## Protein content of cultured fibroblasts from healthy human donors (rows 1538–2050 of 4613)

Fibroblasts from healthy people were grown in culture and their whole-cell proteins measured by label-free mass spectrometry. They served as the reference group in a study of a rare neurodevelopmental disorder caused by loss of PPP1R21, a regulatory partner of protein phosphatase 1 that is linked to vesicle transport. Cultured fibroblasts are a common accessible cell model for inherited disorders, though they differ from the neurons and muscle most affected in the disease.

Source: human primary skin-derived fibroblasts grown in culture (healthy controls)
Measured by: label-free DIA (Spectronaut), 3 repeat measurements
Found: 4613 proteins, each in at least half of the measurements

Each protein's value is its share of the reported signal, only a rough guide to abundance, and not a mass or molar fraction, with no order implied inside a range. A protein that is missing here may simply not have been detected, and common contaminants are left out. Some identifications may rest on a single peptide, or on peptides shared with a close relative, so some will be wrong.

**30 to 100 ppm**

| gene name | name |
| --- | --- |
| ABCD3 | ATP-binding cassette sub-family D member 3 |
| ABHD11 | sn-1-specific diacylglycerol lipase ABHD11 |
| ABR | Active breakpoint cluster region-related protein |
| ACAA1 | 3-ketoacyl-CoA thiolase, peroxisomal |
| ACAD9 | Complex I assembly factor ACAD9, mitochondrial |
| ACADSB | Short/branched chain specific acyl-CoA dehydrogenase, mitochondrial |
| ACAT2 | Acetyl-CoA acetyltransferase, cytosolic |
| ACSL4 | Long-chain-fatty-acid--CoA ligase 4 |
| ACTL6A | Actin-like protein 6A |
| ACTR10 | Actin-related protein 10 |
| ADAM10 | Disintegrin and metalloproteinase domain-containing protein 10 |
| ADPRS | ADP-ribosylhydrolase ARH3 |
| ADSL | Adenylosuccinate lyase |
| AGA | N(4)-(beta-N-acetylglucosaminyl)-L-asparaginase |
| AGPAT1 | 1-acyl-sn-glycerol-3-phosphate acyltransferase alpha |
| AGTRAP | Type-1 angiotensin II receptor-associated protein |
| AIDA | Axin interactor, dorsalization-associated protein |
| AIMP2 | Aminoacyl tRNA synthase complex-interacting multifunctional protein 2 |
| AIP | AH receptor-interacting protein |
| AKAP9 | A-kinase anchor protein 9 |
| AKR1C2 | Aldo-keto reductase family 1 member C2 |
| AKT1S1 | Proline-rich AKT1 substrate 1 |
| ALDH3A2 | Aldehyde dehydrogenase family 3 member A2 |
| ALDOC | Fructose-bisphosphate aldolase C |
| ALG5 | Dolichyl-phosphate beta-glucosyltransferase |
| AMPD2 | AMP deaminase 2 |
| ANO6 | Anoctamin-6 |
| AP1S1 | AP-1 complex subunit sigma-1A |
| AP3S1 | AP-3 complex subunit sigma-1 |
| APOE | Apolipoprotein E |
| ARFGAP3 | ADP-ribosylation factor GTPase-activating protein 3 |
| ARFIP1 | Arfaptin-1 |
| ARHGAP17 | Rho GTPase-activating protein 17 |
| ARHGEF1 | Rho guanine nucleotide exchange factor 1 |
| ARL2 | ADP-ribosylation factor-like protein 2 |
| ARMCX3 | Armadillo repeat-containing X-linked protein 3 |
| ASL | Argininosuccinate lyase |
| ATAD3A | ATPase family AAA domain-containing protein 3A |
| ATG3 | Ubiquitin-like-conjugating enzyme ATG3 |
| ATOX1 | Copper transport protein ATOX1 |
| ATP13A1 | Endoplasmic reticulum transmembrane helix translocase |
| ATP5PF | ATP synthase peripheral stalk subunit F6, mitochondrial |
| ATP6V1D | V-type proton ATPase subunit D |
| BAZ1B | Tyrosine-protein kinase BAZ1B |
| BCL2L1 | Bcl-2-like protein 1 |
| BDH2 | Dehydrogenase/reductase SDR family member 6 |
| BLVRB | Flavin reductase (NADPH) |
| BPNT1 | 3'(2'),5'-bisphosphate nucleotidase 1 |
| BROX | BRO1 domain-containing protein BROX |
| BTF3L4 | Transcription factor BTF3 homolog 4 |
| BZW2 | eIF5-mimic protein 1 |
| C11orf98 | Uncharacterized protein C11orf98 |
| C1orf198 | Uncharacterized protein C1orf198 |
| C8orf82 | UPF0598 protein C8orf82 |
| CAP2 | Adenylyl cyclase-associated protein 2 |
| CASP3 | Caspase-3 |
| CBFB | Core-binding factor subunit beta |
| CBX3 | Chromobox protein homolog 3 |
| CCDC124 | Coiled-coil domain-containing protein 124 |
| CCDC9 | Coiled-coil domain-containing protein 9 |
| CD2BP2 | CD2 antigen cytoplasmic tail-binding protein 2 |
| CD55 | Complement decay-accelerating factor |
| CD58 | Lymphocyte function-associated antigen 3 |
| CD99 | CD99 antigen |
| CDC42BPB | Serine/threonine-protein kinase MRCK beta |
| CDC5L | Cell division cycle 5-like protein |
| CDH11 | Cadherin-11 |
| CDH2 | Cadherin-2 |
| CDK1 | Cyclin-dependent kinase 1 |
| CDK5RAP3 | CDK5 regulatory subunit-associated protein 3 |
| CDK7 | Cyclin-dependent kinase 7 |
| CEBPB | CCAAT/enhancer-binding protein beta |
| CELF1 | CUGBP Elav-like family member 1 |
| CEMIP | Cell migration-inducing and hyaluronan-binding protein |
| CERS2 | Ceramide synthase 2 |
| CFAP20 | Cilia- and flagella-associated protein 20 |
| CHCHD3 | MICOS complex subunit MIC19 |
| CHMP4A | Charged multivesicular body protein 4a |
| CKAP5 | Cytoskeleton-associated protein 5 |
| CLCC1 | Chloride channel CLIC-like protein 1 |
| CLINT1 | Clathrin interactor 1 |
| CLPTM1 | Putative lipid scramblase CLPTM1 |
| CNPY4 | Protein canopy homolog 4 |
| COMMD1 | COMM domain-containing protein 1 |
| COPS3 | COP9 signalosome complex subunit 3 |
| CPPED1 | Serine/threonine-protein phosphatase CPPED1 |
| CPSF7 | Cleavage and polyadenylation specificity factor subunit 7 |
| CRK | Adapter molecule crk |
| CRYZL1 | Quinone oxidoreductase-like protein 1 |
| CSNK1A1 | Casein kinase I isoform alpha |
| CSNK2B | Casein kinase II subunit beta |
| CSRP2 | Cysteine and glycine-rich protein 2 |
| CTSC | Dipeptidyl peptidase 1 |
| CTSK | Cathepsin K |
| CUL4B | Cullin-4B |
| CUL5 | Cullin-5 |
| CYP1B1 | Cytochrome P450 1B1 |
| CYP51A1 | Lanosterol 14-alpha demethylase |
| CZIB | CXXC motif containing zinc binding protein |
| DCTD | Deoxycytidylate deaminase |
| DCTN4 | Dynactin subunit 4 |
| DDRGK1 | DDRGK domain-containing protein 1 |
| DDX21 | Nucleolar RNA helicase 2 |
| DDX23 | Probable ATP-dependent RNA helicase DDX23 |
| DDX27 | Probable ATP-dependent RNA helicase DDX27 |
| DECR2 | Peroxisomal 2,4-dienoyl-CoA reductase [(3E)-enoyl-CoA-producing] |
| DHCR7 | 7-dehydrocholesterol reductase |
| DHRS3 | Short-chain dehydrogenase/reductase 3 |
| DHRS4 | Dehydrogenase/reductase SDR family member 4 |
| DIABLO | Diablo IAP-binding mitochondrial protein |
| DNAJA3 | DnaJ homolog subfamily A member 3, mitochondrial |
| DNAJC8 | DnaJ homolog subfamily C member 8 |
| DNPEP | Aspartyl aminopeptidase |
| DOCK7 | Dedicator of cytokinesis protein 7 |
| DPP9 | Dipeptidyl peptidase 9 |
| DRG1 | Developmentally-regulated GTP-binding protein 1 |
| DSC2 | Desmocollin-2 |
| DUSP3 | Dual specificity protein phosphatase 3 |
| DYNLL2 | Dynein light chain 2, cytoplasmic |
| ECE1 | Endothelin-converting enzyme 1 |
| ECHDC1 | Ethylmalonyl-CoA decarboxylase |
| ECI2 | Enoyl-CoA delta isomerase 2 |
| ECPAS | Proteasome adapter and scaffold protein ECM29 |
| EEF1E1 | Eukaryotic translation elongation factor 1 epsilon-1 |
| EFEMP2 | EGF-containing fibulin-like extracellular matrix protein 2 |
| EIF2B3 | Translation initiation factor eIF2B subunit gamma |
| EIF3C | Eukaryotic translation initiation factor 3 subunit C |
| EIF4E2 | Eukaryotic translation initiation factor 4E type 2 |
| ELMOD2 | ELMO domain-containing protein 2 |
| ELOVL1 | Very long chain fatty acid elongase 1 |
| EMC10 | ER membrane protein complex subunit 10 |
| EMC2 | ER membrane protein complex subunit 2 |
| EMC4 | ER membrane protein complex subunit 4 |
| EMG1 | Ribosomal RNA small subunit methyltransferase NEP1 |
| ENDOD1 | Endonuclease domain-containing 1 protein |
| ENPP1 | Ectonucleotide pyrophosphatase/phosphodiesterase family member 1 |
| EPN1 | Epsin-1 |
| ERAP1 | Endoplasmic reticulum aminopeptidase 1 |
| ERH | Enhancer of rudimentary homolog |
| ERLIN2 | Erlin-2 |
| EXOC4 | Exocyst complex component 4 |
| EXOSC1 | Exosome complex component CSL4 |
| F13A1 | Coagulation factor XIII A chain |
| FAHD2A | Oxaloacetate tautomerase FAHD2A, mitochondrial |
| FARP1 | FERM, ARHGEF and pleckstrin domain-containing protein 1 |
| FBLN1 | Fibulin-1 |
| FBN1 | Fibrillin-1 |
| FECH | Ferrochelatase, mitochondrial |
| FKBP14 | Peptidyl-prolyl cis-trans isomerase FKBP14 |
| FKBP2 | Peptidyl-prolyl cis-trans isomerase FKBP2 |
| FKBP8 | Peptidyl-prolyl cis-trans isomerase FKBP8 |
| FLOT1 | Flotillin-1 |
| FLOT2 | Flotillin-2 |
| FNBP1 | Formin-binding protein 1 |
| FNTB | Protein farnesyltransferase subunit beta |
| FTL | Ferritin light chain |
| GAA | Lysosomal alpha-glucosidase |
| GALNT2 | Polypeptide N-acetylgalactosaminyltransferase 2 |
| GATD1 | Glutamine amidotransferase-like class 1 domain-containing protein 1 |
| GBF1 | Golgi-specific brefeldin A-resistance guanine nucleotide exchange factor 1 |
| GCDH | Glutaryl-CoA dehydrogenase, mitochondrial |
| GFM1 | Elongation factor G, mitochondrial |
| GFPT2 | Glutamine--fructose-6-phosphate aminotransferase [isomerizing] 2 |
| GIPC1 | PDZ domain-containing protein GIPC1 |
| GLUL | Glutamine synthetase |
| GMPPA | Mannose-1-phosphate guanylyltransferase regulatory subunit alpha |
| GNA13 | Guanine nucleotide-binding protein subunit alpha-13 |
| GNAI1 | Guanine nucleotide-binding protein G(i) subunit alpha-1 |
| GNAQ | Guanine nucleotide-binding protein G(q) subunit alpha |
| GNB1 | Guanine nucleotide-binding protein G(I)/G(S)/G(T) subunit beta-1 |
| GNL1 | Guanine nucleotide-binding protein-like 1 |
| GNPDA2 | Glucosamine-6-phosphate deaminase 2 |
| GOLGA2 | Golgin subfamily A member 2 |
| GOLGA3 | Golgin subfamily A member 3 |
| GOLGB1 | Golgin subfamily B member 1 |
| GOLIM4 | Golgi integral membrane protein 4 |
| GORASP2 | Golgi reassembly-stacking protein 2 |
| GOSR1 | Golgi SNAP receptor complex member 1 |
| GOSR2 | Golgi SNAP receptor complex member 2 |
| GPAA1 | GPI-anchor transamidase component GPAA1 |
| GPX4 | Phospholipid hydroperoxide glutathione peroxidase GPX4 |
| GRB2 | Growth factor receptor-bound protein 2 |
| GRIPAP1 | GRIP1-associated protein 1 |
| GSTM2 | Glutathione S-transferase Mu 2 |
| GSTM3 | Glutathione S-transferase Mu 3 |
| GTPBP4 | GTP-binding protein 4 |
| HACD3 | Very-long-chain (3R)-3-hydroxyacyl-CoA dehydratase 3 |
| HAT1 | Histone acetyltransferase type B catalytic subunit |
| HDAC2 | Histone deacetylase 2 |
| HDGFL2 | Hepatoma-derived growth factor-related protein 2 |
| HEBP2 | Heme-binding protein 2 |
| HIP1 | Huntingtin-interacting protein 1 |
| HMGB2 | High mobility group protein B2 |
| HMGCL | Hydroxymethylglutaryl-CoA lyase, mitochondrial |
| HNRNPA0 | Heterogeneous nuclear ribonucleoprotein A0 |
| HS2ST1 | Heparan sulfate 2-O-sulfotransferase 1 |
| HSD17B11 | Estradiol 17-beta-dehydrogenase 11 |
| HSP90AB4P | Putative heat shock protein HSP 90-beta 4 |
| HTRA1 | Serine protease HTRA1 |
| HUWE1 | E3 ubiquitin-protein ligase HUWE1 |
| IAH1 | Isoamyl acetate-hydrolyzing esterase 1 homolog |
| ICMT | Protein-S-isoprenylcysteine O-methyltransferase |
| IGF2BP2 | Insulin-like growth factor 2 mRNA-binding protein 2 |
| IGF2R | Cation-independent mannose-6-phosphate receptor |
| IMPA1 | Inositol monophosphatase 1 |
| IST1 | IST1 homolog |
| ITGA1 | Integrin alpha-1 |
| ITM2B | Integral membrane protein 2B |
| IVD | Isovaleryl-CoA dehydrogenase, mitochondrial |
| JAGN1 | Protein jagunal homolog 1 |
| JPT1 | Jupiter microtubule associated homolog 1 |
| KCTD12 | BTB/POZ domain-containing protein KCTD12 |
| KIFBP | KIF-binding protein |
| KPNA2 | Importin subunit alpha-1 |
| KPNA3 | Importin subunit alpha-4 |
| KPNA6 | Importin subunit alpha-7 |
| KRT18 | Keratin, type I cytoskeletal 18 |
| KRT19 | Keratin, type I cytoskeletal 19 |
| LEMD2 | LEM domain-containing protein 2 |
| LGMN | Legumain |
| LIPA | Lysosomal acid lipase/cholesteryl ester hydrolase |
| LMAN2L | VIP36-like protein |
| LNPK | Endoplasmic reticulum junction formation protein lunapark |
| LRRFIP2 | Leucine-rich repeat flightless-interacting protein 2 |
| LSM4 | U6 snRNA-associated Sm-like protein LSm4 |
| LTA4H | Leukotriene A-4 hydrolase |
| LYPLA1 | Acyl-protein thioesterase 1 |
| MAN2A1 | Alpha-mannosidase 2 |
| MAVS | Mitochondrial antiviral-signaling protein |
| MCM2 | DNA replication licensing factor MCM2 |
| MCM6 | DNA replication licensing factor MCM6 |
| MCU | Calcium uniporter protein, mitochondrial |
| ME1 | NADP-dependent malic enzyme |
| ME2 | NAD-dependent malic enzyme, mitochondrial |
| METAP1 | Methionine aminopeptidase 1 |
| MFSD10 | Major facilitator superfamily domain-containing protein 10 |
| MGAT1 | Alpha-1,3-mannosyl-glycoprotein 2-beta-N-acetylglucosaminyltransferase |
| MGAT2 | Alpha-1,6-mannosyl-glycoprotein 2-beta-N-acetylglucosaminyltransferase |
| MINPP1 | Multiple inositol polyphosphate phosphatase 1 |
| MOB4 | MOB-like protein phocein |
| MRC2 | C-type mannose receptor 2 |
| MRE11 | Double-strand break repair protein MRE11 |
| MRPL13 | Large ribosomal subunit protein uL13m |
| MRPL17 | Large ribosomal subunit protein bL17m |
| MRPL21 | Large ribosomal subunit protein bL21m |
| MRPL24 | Large ribosomal subunit protein uL24m |
| MRPL27 | Large ribosomal subunit protein bL27m |
| MRPL41 | Large ribosomal subunit protein mL41 |
| MRPL45 | Large ribosomal subunit protein mL45 |
| MRPL49 | Large ribosomal subunit protein mL49 |
| MRPS17 | Small ribosomal subunit protein uS17m |
| MRPS2 | Small ribosomal subunit protein uS2m |
| MRPS23 | Small ribosomal subunit protein mS23 |
| MTA2 | Metastasis-associated protein MTA2 |
| MTCL2 | Microtubule cross-linking factor 2 |
| MTHFD2 | Bifunctional methylenetetrahydrofolate dehydrogenase/cyclohydrolase, mitochondrial |
| MTPN | Myotrophin |
| MYCBP | c-Myc-binding protein |
| NAE1 | NEDD8-activating enzyme E1 regulatory subunit |
| NAGLU | Alpha-N-acetylglucosaminidase |
| NASP | Nuclear autoantigenic sperm protein |
| NCBP1 | Nuclear cap-binding protein subunit 1 |
| NCBP2 | Nuclear cap-binding protein subunit 2 |
| NCK1 | SH2/SH3 adapter protein NCK1 |
| NCKAP1 | Nck-associated protein 1 |
| NDRG3 | Protein NDRG3 |
| NDUFA12 | NADH dehydrogenase [ubiquinone] 1 alpha subcomplex subunit 12 |
| NDUFA2 | NADH dehydrogenase [ubiquinone] 1 alpha subcomplex subunit 2 |
| NDUFA5 | NADH dehydrogenase [ubiquinone] 1 alpha subcomplex subunit 5 |
| NDUFB9 | NADH dehydrogenase [ubiquinone] 1 beta subcomplex subunit 9 |
| NECAP2 | Adaptin ear-binding coat-associated protein 2 |
| NECTIN2 | Nectin-2 |
| NEK9 | Serine/threonine-protein kinase Nek9 |
| NES | Nestin |
| NEU1 | Sialidase-1 |
| NEXN | Nexilin |
| NHERF1 | Na(+)/H(+) exchange regulatory cofactor NHE-RF1 |
| NIPSNAP1 | Protein NipSnap homolog 1 |
| NIT1 | Deaminated glutathione amidase |
| NIT2 | Omega-amidase NIT2 |
| NKTR | NK-tumor recognition protein |
| NLN | Neurolysin, mitochondrial |
| NMI | N-myc-interactor |
| NOC2L | Nucleolar complex protein 2 homolog |
| NOP2 | 28S rRNA (cytosine(4447)-C(5))-methyltransferase |
| NOP58 | Nucleolar protein 58 |
| NPEPL1 | Probable aminopeptidase NPEPL1 |
| NRM | Nurim |
| NUCKS1 | Nuclear ubiquitous casein and cyclin-dependent kinase substrate 1 |
| NUP160 | Nuclear pore complex protein Nup160 |
| NUP37 | Nucleoporin Nup37 |
| NUP54 | Nucleoporin p54 |
| OXCT1 | Succinyl-CoA:3-ketoacid coenzyme A transferase 1, mitochondrial |
| OXSR1 | Serine/threonine-protein kinase OSR1 |
| PABPN1 | Polyadenylate-binding protein 2 |
| PAIP1 | Polyadenylate-binding protein-interacting protein 1 |
| PAM | Peptidyl-glycine alpha-amidating monooxygenase |
| PARVA | Alpha-parvin |
| PCNP | PEST proteolytic signal-containing nuclear protein |
| PDCD4 | Programmed cell death protein 4 |
| PDCD5 | Programmed cell death protein 5 |
| PDLIM2 | PDZ and LIM domain protein 2 |
| PDXDC1 | Pyridoxal-dependent decarboxylase domain-containing protein 1 |
| PELP1 | Proline-, glutamic acid- and leucine-rich protein 1 |
| PEX11B | Peroxisomal membrane protein 11B |
| PFAS | Phosphoribosylformylglycinamidine synthase |
| PFDN2 | Prefoldin subunit 2 |
| PFKM | ATP-dependent 6-phosphofructokinase, muscle type |
| PGM2 | Phosphopentomutase |
| PGP | Glycerol-3-phosphate phosphatase |
| PIGU | GPI-anchor transamidase component PIGU |
| PIP4K2A | Phosphatidylinositol 5-phosphate 4-kinase type-2 alpha |
| PLCD1 | 1-phosphatidylinositol 4,5-bisphosphate phosphodiesterase delta-1 |
| PLGRKT | Plasminogen receptor (KT) |
| PLPBP | Pyridoxal phosphate homeostasis protein |
| PLPP1 | Phospholipid phosphatase 1 |
| PLSCR3 | Phospholipid scramblase 3 |
| PLXNB2 | Plexin-B2 |
| PML | Protein PML |
| PMPCA | Mitochondrial-processing peptidase subunit alpha |
| PMVK | Phosphomevalonate kinase |
| PNN | Pinin |
| PNP | Purine nucleoside phosphorylase |
| POFUT2 | GDP-fucose protein O-fucosyltransferase 2 |
| POGLUT1 | Protein O-glucosyltransferase 1 |
| POLDIP2 | Polymerase delta-interacting protein 2 |
| POLR2B | DNA-directed RNA polymerase II subunit RPB2 |
| POLR2E | DNA-directed RNA polymerases I, II, and III subunit RPABC1 |
| POLR2G | DNA-directed RNA polymerase II subunit RPB7 |
| POSTN | Periostin |
| POTEI | POTE ankyrin domain family member I |
| PPFIBP1 | Liprin-beta-1 |
| PPM1F | Protein phosphatase 1F |
| PPP4C | Serine/threonine-protein phosphatase 4 catalytic subunit |
| PPP5C | Serine/threonine-protein phosphatase 5 |
| PPT1 | Palmitoyl-protein thioesterase 1 |
| PREB | Guanine nucleotide-exchange factor SEC12 |
| PREP | Prolyl endopeptidase |
| PRKAA1 | 5'-AMP-activated protein kinase catalytic subunit alpha-1 |
| PRKACA | cAMP-dependent protein kinase catalytic subunit alpha |
| PRKAR2A | cAMP-dependent protein kinase type II-alpha regulatory subunit |
| PRKRA | Interferon-inducible double-stranded RNA-dependent protein kinase activator A |
| PRRC2A | Protein PRRC2A |
| PRRC2C | Protein PRRC2C |
| PSMB8 | Proteasome subunit beta type-8 |
| PSME2 | Proteasome activator complex subunit 2 |
| PSMF1 | Proteasome inhibitor PI31 subunit |
| PSPC1 | Paraspeckle component 1 |
| PTDSS1 | Phosphatidylserine synthase 1 |
| PTEN | Phosphatidylinositol 3,4,5-trisphosphate 3-phosphatase and dual-specificity protein phosphatase PTEN |
| PTGS1 | Prostaglandin G/H synthase 1 |
| PTK7 | Inactive tyrosine-protein kinase 7 |
| PTPN1 | Tyrosine-protein phosphatase non-receptor type 1 |
| PTPN23 | Tyrosine-protein phosphatase non-receptor type 23 |
| PUF60 | Poly(U)-binding-splicing factor PUF60 |
| PURA | Transcriptional activator protein Pur-alpha |
| PURB | Transcriptional regulator protein Pur-beta |
| PYCARD | Apoptosis-associated speck-like protein containing a CARD |
| PYCR2 | Pyrroline-5-carboxylate reductase 2 |
| PYCR3 | Pyrroline-5-carboxylate reductase 3 |
| QDPR | Dihydropteridine reductase |
| RAB40C | Ras-related protein Rab-40C |
| RAB5B | Ras-related protein Rab-5B |
| RABAC1 | Prenylated Rab acceptor protein 1 |
| RAC2 | Ras-related C3 botulinum toxin substrate 2 |
| RAD23A | UV excision repair protein RAD23 homolog A |
| RANBP3 | Ran-binding protein 3 |
| RAP1GDS1 | Rap1 GTPase-GDP dissociation stimulator 1 |
| RAP2B | Ras-related protein Rap-2b |
| RBBP4 | Histone-binding protein RBBP4 |
| RCN2 | Reticulocalbin-2 |
| RDH14 | Retinol dehydrogenase 14 |
| REEP5 | Receptor expression-enhancing protein 5 |
| RFLNB | Refilin-B |
| RFT1 | Man(5)GlcNAc(2)-PP-dolichol translocation protein RFT1 |
| RFTN1 | Raftlin |
| RIDA | 2-iminobutanoate/2-iminopropanoate deaminase |
| RIPOR1 | Rho family-interacting cell polarization regulator 1 |
| RMDN3 | Regulator of microtubule dynamics protein 3 |
| RNF181 | E3 ubiquitin-protein ligase RNF181 |
| ROCK1 | Rho-associated protein kinase 1 |
| RP2 | Protein XRP2 |
| RPA2 | Replication protein A 32 kDa subunit |
| RPF2 | Ribosome production factor 2 homolog |
| RPL30 | Large ribosomal subunit protein eL30 |
| RPP30 | Ribonuclease P protein subunit p30 |
| RRAS | Ras-related protein R-Ras |
| RRP12 | RRP12-like protein |
| RRP9 | U3 small nucleolar RNA-interacting protein 2 |
| RRS1 | Ribosome biogenesis regulatory protein homolog |
| RTCA | RNA 3'-terminal phosphate cyclase |
| RUSF1 | RUS family member 1 |
| S100A16 | Protein S100-A16 |
| SAFB | Scaffold attachment factor B1 |
| SAR1B | Small COPII coat GTPase SAR1B |
| SART3 | Spliceosome associated factor 3, U4/U6 recycling protein |
| SCAMP3 | Secretory carrier-associated membrane protein 3 |
| SCO1 | Protein SCO1 homolog, mitochondrial |
| SCPEP1 | Retinoid-inducible serine carboxypeptidase |
| SCYL1 | N-terminal kinase-like protein |
| SDCBP | Syntenin-1 |
| SEC62 | Translocation protein SEC62 |
| SERPINB1 | Leukocyte elastase inhibitor |
| SERPINB8 | Serpin B8 |
| SERPINE1 | Plasminogen activator inhibitor 1 |
| SERPINF1 | Pigment epithelium-derived factor |
| SERPING1 | Plasma protease C1 inhibitor |
| SETD7 | Histone-lysine N-methyltransferase SETD7 |
| SF1 | Splicing factor 1 |
| SGSH | N-sulphoglucosamine sulphohydrolase |
| SGTA | Small glutamine-rich tetratricopeptide repeat-containing protein alpha |
| SGTB | Small glutamine-rich tetratricopeptide repeat-containing protein beta |
| SH3BP4 | SH3 domain-binding protein 4 |
| SH3GLB1 | Endophilin-B1 |
| SHPRH | E3 ubiquitin-protein ligase SHPRH |
| SLC12A4 | Solute carrier family 12 member 4 |
| SLC30A7 | Zinc transporter 7 |
| SLC67A1 | Solute carrier family 67 member A1 |
| SLFN5 | Schlafen family member 5 |
| SLIT3 | Slit homolog 3 protein |
| SLK | STE20-like serine/threonine-protein kinase |
| SLTM | SAFB-like transcription modulator |
| SMAP1 | Stromal membrane-associated protein 1 |
| SMARCD3 | SWI/SNF-related matrix-associated actin-dependent regulator of chromatin subfamily D member 3 |
| SMC2 | Structural maintenance of chromosomes protein 2 |
| SMC3 | Structural maintenance of chromosomes protein 3 |
| SMS | Spermine synthase |
| SNAP23 | Synaptosomal-associated protein 23 |
| SNRPB2 | U2 small nuclear ribonucleoprotein B'' |
| SNX5 | Sorting nexin-5 |
| SOD2 | Superoxide dismutase [Mn], mitochondrial |
| SORBS3 | Vinexin |
| SPRYD4 | SPRY domain-containing protein 4 |
| SQOR | Sulfide:quinone oxidoreductase, mitochondrial |
| SQSTM1 | Sequestosome-1 |
| SRRT | Serrate RNA effector molecule homolog |
| STAM2 | Signal transducing adapter molecule 2 |
| STOML2 | Stomatin-like protein 2, mitochondrial |
| STRN | Striatin |
| STRN3 | Striatin-3 |
| STX4 | Syntaxin-4 |
| SUCLG1 | Succinate--CoA ligase [ADP/GDP-forming] subunit alpha, mitochondrial |
| SULF1 | Extracellular sulfatase Sulf-1 |
| SYNC | Syncoilin |
| SYNE1 | Nesprin-1 |
| SYVN1 | E3 ubiquitin-protein ligase synoviolin |
| TACO1 | Translational activator of cytochrome c oxidase 1 |
| TBCD | Tubulin-specific chaperone D |
| TBL2 | Transducin beta-like protein 2 |
| TEX264 | Testis-expressed protein 264 |
| TGM2 | Protein-glutamine gamma-glutamyltransferase 2 |
| THG1L | Probable tRNA(His) guanylyltransferase |
| TIA1 | Cytotoxic granule associated RNA binding protein TIA1 |
| TIMM44 | Mitochondrial import inner membrane translocase subunit TIM44 |
| TJP1 | Tight junction protein 1 |
| TMED3 | Transmembrane emp24 domain-containing protein 3 |
| TMED4 | Transmembrane emp24 domain-containing protein 4 |
| TMEM104 | Transmembrane protein 104 |
| TMEM106B | Transmembrane protein 106B |
| TMEM11 | Transmembrane protein 11, mitochondrial |
| TMEM126A | Transmembrane protein 126A |
| TMEM205 | Transmembrane protein 205 |
| TMEM263 | Transmembrane protein 263 |
| TMEM97 | Sigma intracellular receptor 2 |
| TMTC3 | Protein O-mannosyl-transferase TMTC3 |
| TMX4 | Thioredoxin-related transmembrane protein 4 |
| TOLLIP | Toll-interacting protein |
| TOP1 | DNA topoisomerase 1 |
| TOR1A | Torsin-1A |
| TOR1AIP2 | Torsin-1A-interacting protein 2 |
| TP53BP1 | TP53-binding protein 1 |
| TP53I3 | Quinone oxidoreductase PIG3 |
| TRA2A | Transformer-2 protein homolog alpha |
| TRA2B | Transformer-2 protein homolog beta |
| TRAM2 | Translocating chain-associated membrane protein 2 |
| TRAPPC5 | Trafficking protein particle complex subunit 5 |
| TRIOBP | TRIO and F-actin-binding protein |
| TRIP6 | Thyroid receptor-interacting protein 6 |
| TRMT112 | Multifunctional methyltransferase subunit TRM112-like protein |
| TSFM | Elongation factor Ts, mitochondrial |
| TSPAN3 | Tetraspanin-3 |
| TUBA1C | Tubulin alpha-1C chain |
| TUBA4A | Tubulin alpha-4A chain |
| UBE2L3 | Ubiquitin-conjugating enzyme E2 L3 |
| UBE2N | Ubiquitin-conjugating enzyme E2 N |
| UBE2Z | Ubiquitin-conjugating enzyme E2 Z |
| UBFD1 | Ubiquitin domain-containing protein UBFD1 |
| UBLCP1 | Ubiquitin-like domain-containing CTD phosphatase 1 |
| UBXN1 | UBX domain-containing protein 1 |
| UCHL5 | Ubiquitin carboxyl-terminal hydrolase isozyme L5 |
| UFC1 | Ubiquitin-fold modifier-conjugating enzyme 1 |
| UNC45A | Protein unc-45 homolog A |
| UQCR11 | Cytochrome b-c1 complex subunit 10 |
| UROD | Uroporphyrinogen decarboxylase |
| VAMP5 | Vesicle-associated membrane protein 5 |
| VAMP7 | Vesicle-associated membrane protein 7 |
| VAPB | Vesicle-associated membrane protein-associated protein B/C |
| VCAN | Versican core protein |
| VMA21 | Vacuolar ATPase assembly integral membrane protein VMA21 |
| VPS25 | Vacuolar protein-sorting-associated protein 25 |
| VPS26A | Vacuolar protein sorting-associated protein 26A |
| VPS26B | Vacuolar protein sorting-associated protein 26B |
| VPS28 | Vacuolar protein sorting-associated protein 28 homolog |
| VPS4A | Vacuolar protein sorting-associated protein 4A |
| WASF2 | Actin-binding protein WASF2 |
| WASL | Actin nucleation-promoting factor WASL |
| WDR13 | WD repeat-containing protein 13 |
| WDR18 | WD repeat-containing protein 18 |
| WIPF1 | WAS/WASL-interacting protein family member 1 |
| XPNPEP1 | Xaa-Pro aminopeptidase 1 |
| YIPF3 | Protein YIPF3 |
| YIPF4 | Protein YIPF4 |
| ZNRD2 | Protein ZNRD2 |